GTPBP6 – Putative GTP-binding protein 6, Homo sapiens (entries 1 to 167 of 335)

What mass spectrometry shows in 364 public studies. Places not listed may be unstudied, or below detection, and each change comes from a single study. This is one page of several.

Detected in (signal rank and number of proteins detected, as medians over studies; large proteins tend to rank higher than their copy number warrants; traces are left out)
patient-derived tumoroids	#1400 of 6600 (1 study)
differentiated neural progenitor cells	#1300 of 5900 (1 study)
MCF7 and T47D cells	#1600 of 7400 (1 study)
pancreatic cancer cells	#1700 of 5900 (2 studies, 1700 to 1800)
GSC456 glioblastoma stem cells	#2000 of 7000 (1 study)
PEO1 cells	#1900 of 6300 (1 study)
kidney tubules	#1700 of 5000 (1 study)
LS1034 cells	#2200 of 7900 (1 study)
Caco-2 cells	#1800 of 5200 (5 studies, 1100 to 3100)
colon goblet cells	#2100 of 6800 (1 study)
MIA PaCa-2 cells	#2000 of 6100 (8 studies, middle half 2000 to 2200)
SNU-423 cells	#2300 of 6600 (1 study)
bone marrow plasma cells	#2000 of 4900 (2 studies, 1700 to 2200)
HD-MB03 cells	#1900 of 4300 (2 studies, 1700 to 2100)
SW1463 cells	#2700 of 8600 (1 study)
colorectal cancer organoids	#2300 of 6300 (2 studies, 1400 to 3200)
BLM cells	#2600 of 7700 (1 study)
THP-1 macrophages (Homo sapiens with Vaccinia virus)	#2500 of 7200 (1 study)
22Rv1 cells	#2500 of 6700 (3 studies, 2100 to 3800)
iPSC-derived microglia	#2600 of 6700 (2 studies, 2200 to 3100)
KM12L4a cells	#2400 of 5600 (1 study)
HT-29 cells	#2900 of 8000 (4 studies, 1200 to 4000)
SU.86.86 cells	#3000 of 7900 (1 study)
NCI-H929 cells	#3100 of 8500 (1 study)
SU-DIPGXIII cells	#1700 of 2600 (1 study)
SF188 cells	#1800 of 2800 (1 study)
D283 Med cells	#3400 of 9600 (1 study)
cultured cancer cells	#3200 of 8300 (1 study)
SaOS-2 cells	#2600 of 5400 (2 studies, 1900 to 3200)
proximal tubular epithelial cells	#2800 of 6400 (1 study)
kidney tubulointerstitium	#2900 of 6800 (1 study)
OV231 cells	#3000 of 7200 (1 study)
PSN1 cells	#3400 of 8900 (1 study)
trophectoderm-like cells	#3300 of 8600 (1 study)
prostate tumor orthograft (Homo sapiens with Mus musculus)	#2000 of 3000 (1 study)
MCF10A cells	#3100 of 7300 (4 studies, 2100 to 4600)
iPSC-derived macrophages	#3500 of 9100 (1 study)
cancer cell lines	#3100 of 6900 (2 studies, 1800 to 4400)
MEG-01 cells	#3200 of 7300 (2 studies, 2200 to 4100)
induced hepatocytes	#2800 of 5900 (1 study)
colon organoids	#3200 of 7500 (1 study)
cervical squamous cell carcinoma cells	#3000 of 6300 (1 study)
Hs 578T cells	#2800 of 5800 (1 study)
MOLM-13 cells	#2300 of 3800 (1 study)
VCaP cells	#3000 of 6300 (2 studies, 2200 to 3700)
HFFF-TERT fibroblasts (Homo sapiens with Human betaherpesvirus 5)	#3300 of 7800 (1 study)
iPSC-derived cardioids	#2600 of 4600 (1 study)
LS180 cells	#4000 of 11000 (1 study)
cultured breast cell line	#3200 of 6900 (1 study)
Flp-In T-REx 293 cells	#3500 of 8300 (1 study)
Mast97 cells	#3600 of 8700 (1 study)
temporal artery	#2500 of 4200 (1 study)
KM12C cells	#3200 of 6800 (1 study)
pancreatic islets	#2600 of 4700 (1 study)
mammary xenograft tumor (Homo sapiens with Mus musculus)	#3500 of 8100 (1 study)
occipital artery	#2500 of 4200 (1 study)
Caco-2 cells (Homo sapiens with Severe acute respiratory syndrome coronavirus 2)	#2800 of 5100 (4 studies, 2000 to 3100)
HEK293T cells (Homo sapiens with Severe acute respiratory syndrome coronavirus 2)	#2800 of 5200 (1 study)
cardiac organoids	#3200 of 6600 (1 study)
Hep3B2.1-7 cells	#3200 of 6600 (1 study)
embryonic stem cells	#3300 of 7200 (5 studies, 2200 to 3400)
Calu-3 cells	#3400 of 7400 (2 studies, 2700 to 4100)
A431 cells	#3500 of 8000 (2 studies, 3400 to 3600)
liver spheroids	#3000 of 5900 (1 study)
N/TERT-1 keratinocytes	#3300 of 6900 (1 study)
RC-K8 cells	#3500 of 7800 (1 study)
T24 cells	#3500 of 7700 (2 studies, 2900 to 4100)
transplanted colon organoids	#2700 of 4700 (1 study)
K029A cells	#3200 of 6600 (1 study)
HepG2 cells	#3400 of 7200 (15 studies, middle half 3000 to 3700)
DLD-1 cells	#3900 of 9300 (2 studies, 2800 to 5000)
AGS cells	#2900 of 5300 (3 studies, 2800 to 4100)
TEX cells	#3300 of 6800 (1 study)
HMC3 cells	#3700 of 8200 (1 study)
293T cells	#3600 of 7600 (1 study)
bladder cancer cell lines	#2900 of 4900 (1 study)
THP-1 macrophages	#3300 of 6300 (2 studies, 2700 to 3800)
Panc 10.05 cells	#3100 of 5500 (1 study)
SW620 cells	#3400 of 6800 (3 studies, 3000 to 4100)
MAST109 cells	#3900 of 8700 (1 study)
293T cells (Homo sapiens with Severe acute respiratory syndrome coronavirus 2)	#3600 of 7600 (1 study)
BT-20 cells	#3800 of 8100 (1 study)
AML cells	#3400 of 6300 (2 studies, 3000 to 3700)
MFM223 and MDA-MB-231 cells	#3500 of 6900 (1 study)
fibroblasts	#3700 of 7600 (1 study)
valve interstitial cells	#3700 of 7600 (1 study)
NALM-6 cells	#3900 of 8100 (1 study)
HEK293T cells	#3700 of 7300 (16 studies, middle half 2700 to 4200)
kidney cortex	#3400 of 6200 (1 study)
MEL202 R625G-DEG cells	#3800 of 7900 (1 study)
induced neurons	#3700 of 7600 (3 studies, 3300 to 4400)
MV4-11 cells	#4000 of 8400 (2 studies, 3700 to 4300)
CD4+ T cells	#3800 of 7700 (2 studies, 3000 to 4600)
SEM cells	#3900 of 8100 (1 study)
skin tumor	#3500 of 6500 (1 study)
H1299 cells	#3800 of 7500 (2 studies, 3600 to 4100)
PNT1A cells	#3200 of 5300 (1 study)
1321N1 cells	#4600 of 11000 (1 study)
MCF-7 cells	#3700 of 7000 (14 studies, middle half 3000 to 4000)
iPSC-derived cardiomyocytes	#4100 of 8600 (2 studies, 3300 to 4900)
gastric cancer cell lines	#3800 of 7500 (1 study)
prostate cancer cells	#4100 of 8400 (2 studies, 3300 to 4800)
pericytes	#3600 of 6500 (1 study)
pericytes (Homo sapiens with Severe acute respiratory syndrome coronavirus 2)	#3600 of 6500 (1 study)
BE(2)-C cells	#3900 of 7400 (1 study)
KCNR cells	#4200 of 8700 (1 study)
HEK293 cells	#4000 of 7700 (17 studies, middle half 3600 to 4700)
KYSE-270 cells	#4100 of 8300 (1 study)
Ishikawa cells	#3800 of 6800 (1 study)
kidney	#3600 of 6400 (1 study)
neural progenitor cells	#3900 of 7300 (3 studies, 3700 to 4700)
HPAC cells	#3600 of 6100 (1 study)
NCI-H1975 cells	#4100 of 7900 (1 study)
HepAD38 cells	#3000 of 4400 (1 study)
A673 cells	#3700 of 6300 (1 study)
MDA-MB-231 cells	#3800 of 6600 (7 studies, 2600 to 4800)
SH-SY5Y cells	#4400 of 9000 (6 studies, 3600 to 5700)
Calu-3 cells (Homo sapiens with Severe acute respiratory syndrome coronavirus 2)	#4000 of 7400 (3 studies, 3000 to 4000)
liver metastasis	#3900 of 7000 (1 study)
mobilized peripheral blood CD34+ cells	#4200 of 8300 (1 study)
iPSC-derived neuronal cells	#4100 of 7600 (1 study)
pericytes (Homo sapiens with Human immunodeficiency virus 1 with Severe acute respiratory syndrome coronavirus 2)	#3800 of 6500 (1 study)
OVCAR-3 cells	#4400 of 8700 (2 studies, 3700 to 5000)
astrocytes (Homo sapiens with Human immunodeficiency virus 1 with Severe acute respiratory syndrome coronavirus 2)	#3500 of 5600 (1 study)
osteosarcoma cells	#4000 of 7100 (1 study)
SW480 cells	#4000 of 7400 (6 studies, 2700 to 5600)
IMR-90 cells	#4100 of 7500 (1 study)
NCI-H2030 cells	#3500 of 5600 (2 studies, 3300 to 3800)
induced pluripotent stem cells	#4100 of 7800 (11 studies, middle half 3900 to 4800)
dermal lymphatic endothelial cells	#3200 of 4600 (1 study)
bone marrow mesenchymal stem cells	#4000 of 7100 (1 study)
A549 cells	#4100 of 7400 (10 studies, middle half 3800 to 4500)
astrocytes (Homo sapiens with Severe acute respiratory syndrome coronavirus 2)	#3600 of 5600 (1 study)
SUM159PT cells	#4000 of 7200 (1 study)
GP2d cells	#3800 of 6200 (1 study)
SK-N-BE(2) cells	#3900 of 6600 (2 studies, 3800 to 3900)
iPSC-derived cardiac cells	#4000 of 6800 (1 study)
THP-1 cells	#3600 of 5500 (2 studies, 3200 to 4000)
KM12SM cells	#3900 of 6700 (1 study)
RKO cells	#4100 of 7100 (4 studies, 3800 to 4600)
U-87 MG cells	#4300 of 7900 (2 studies)
HFFF2 cells	#3900 of 6700 (1 study)
Huh7 cells (Homo sapiens with Severe acute respiratory syndrome coronavirus 2)	#4200 of 7600 (1 study)
NCI-H660 cells	#4700 of 9500 (1 study)
Merkel cell carcinoma xenograft tumor (Homo sapiens with Mus musculus)	#5000 of 11000 (1 study)
GAMG cells	#4100 of 7000 (2 studies, 3800 to 4300)
TT cells	#4400 of 8100 (1 study)
iPSC-derived myoblasts	#3700 of 5700 (1 study)
astrocytes	#3700 of 5600 (1 study)
SNU-C5 cells (Homo sapiens with Escherichia coli)	#4700 of 9100 (1 study)
tumor pericytes	#3700 of 5600 (1 study)
KM12 cells	#3600 of 5500 (2 studies, 2700 to 4600)
A375 cells	#4100 of 7100 (4 studies, 1800 to 5600)
tumor	#3900 of 6200 (1 study)
A549 cells (Homo sapiens with Influenza A virus)	#4600 of 8800 (2 studies)
CD4+ CAR-T cells	#3500 of 5100 (1 study)
iPSC-derived neurons	#4500 of 8100 (3 studies, 2700 to 5800)
U1 cells (Homo sapiens with Human immunodeficiency virus 1)	#4000 of 6400 (1 study)
SK-MEL-28 cells	#5200 of 11000 (1 study)
mesangial cells	#4100 of 6800 (1 study)
naive T cells	#3700 of 5400 (1 study)
JJN-3 cells	#4600 of 8400 (1 study)
AsPC-1 cells	#4100 of 6700 (1 study)
HCT116 cells	#4500 of 8100 (8 studies, middle half 4400 to 5300)
SNU-C5 cells	#4500 of 8000 (1 study)
microglia	#4300 of 7200 (1 study)
leukemic stem/progenitor cells	#4500 of 7800 (1 study)